YSC83 – UPF0744 protein YSC83 in Saccharomyces cerevisiae

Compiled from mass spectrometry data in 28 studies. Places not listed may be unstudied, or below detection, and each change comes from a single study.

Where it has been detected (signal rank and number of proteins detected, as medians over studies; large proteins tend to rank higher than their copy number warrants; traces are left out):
- cultured cells; no. 2200 of 3900 (15 studies, middle half 1800 to 2600)

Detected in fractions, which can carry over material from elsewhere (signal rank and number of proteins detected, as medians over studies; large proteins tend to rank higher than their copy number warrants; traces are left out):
- cultured cells, ER membranes, Elo3 immunoisolation; no. 470 of 2100 (1 study)
- cultured cells, mitochondria; no. 820 of 2800 (3 studies, 350 to 840)

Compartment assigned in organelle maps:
- mitochondrion; yeast cells

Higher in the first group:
- tunicamycin (4 h) vs untreated [wild-type Saccharomyces cerevisiae cells grown in SCD medium]: 3.9x (n=4)
- tunicamycin (4 h) vs untreated, in rpn4 deletion cells [wild-type Saccharomyces cerevisiae cells grown in SCD medium]: 2.9x (n=4)
- two-compartment scale-down system with glucose gradients vs single well-mixed chemostat [glucose-limited chemostat cultures of Saccharomyces cerevisiae CEN.PK113-7D]: 1.7x (n=18)
- 2 h glycerol at 37°C vs glucose, wild type [Saccharomyces cerevisiae BY4741 cells]: 1.6x (n=4)
- 8 mM DTT (2 h) vs untreated [whole-cell homogenate of Saccharomyces cerevisiae (strain SSY122) cells grown in SCD medium]: 2.7x (n=3)
- 2 ug/ml tunicamycin (3 h) vs untreated [whole-cell homogenate of Saccharomyces cerevisiae (strain SSY122) cells grown in SCD medium]: 3.5x (n=3)
- ethanol vs glucose as carbon source, wild type [Saccharomyces cerevisiae cells]: 1.6x (n=4)

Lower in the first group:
- Hsf1 depletion with Msn2/Msn4 deletion vs wild type, at 37 °C for 60 min [Saccharomyces cerevisiae cells]: 2x (n=3)

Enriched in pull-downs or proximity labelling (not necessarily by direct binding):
- GFP-Mrp17 pull-down vs GFP alone [anti-GFP pull-downs from Saccharomyces cerevisiae cells expressing GFP, induced with galactose for 5 h]: quantified only in GFP-Mrp17 (n=4)
- V5-Pdr3 pull-down vs untagged control, both under import stress [anti-V5 pull-downs of V5-Pdr3 from W303 yeast cells vs anti-V5 pull-downs from W303 yeast cells (no V5 tag control)]: quantified only in import stress (n=2)
- intermembrane space APEX vs no APEX, wild type [streptavidin pull-downs of biotinylated proteins from isolated mitochondria of Saccharomyces cerevisiae]: quantified only in WT IMS-APEX (n=4)

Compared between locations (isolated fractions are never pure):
- Elo3-isolated ER membranes vs whole cell lysate [Saccharomyces cerevisiae cells expressing Elo3 bait grown in SCD complete medium]: 11x higher (n=3)
- Rtn1-isolated ER membranes vs whole cell lysate [Saccharomyces cerevisiae cells expressing Rtn1 bait grown in SCD complete medium]: 5.5x higher (n=3)